## Bacteroides thetaiotaomicron leuB, 3-isopropylmalate dehydrogenase [Q8A6M0]

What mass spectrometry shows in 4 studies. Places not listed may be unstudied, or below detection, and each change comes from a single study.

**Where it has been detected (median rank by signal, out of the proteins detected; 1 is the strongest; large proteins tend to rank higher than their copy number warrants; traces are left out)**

* cultured cells (Bacteroides thetaiotaomicron with Agathobacter rectalis)  no. 420 of 2000 (1 study)
* cultured cells  no. 480 of 1900 (4 studies, 150 to 890)

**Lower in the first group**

* egg-white protein vs glucose as sole carbon source — Bacteroides thetaiotaomicron VPI-5482 cultures in minimal medium — 2.9× (n=3)
* mucin vs glucose as sole carbon source — Bacteroides thetaiotaomicron VPI-5482 cultures in minimal medium — 3.2× (n=3)
* soy protein vs glucose as sole carbon source — Bacteroides thetaiotaomicron VPI-5482 cultures in minimal medium — 3.1× (n=3)
* yeast protein vs glucose as sole carbon source — Bacteroides thetaiotaomicron VPI-5482 cultures in minimal medium — 2.1× (n=3)
* rokA deletion in ppGpp0 background vs ppGpp0 alone — whole cells of Bacteroides thetaiotaomicron VPI-5482 — 1.9× (n=6)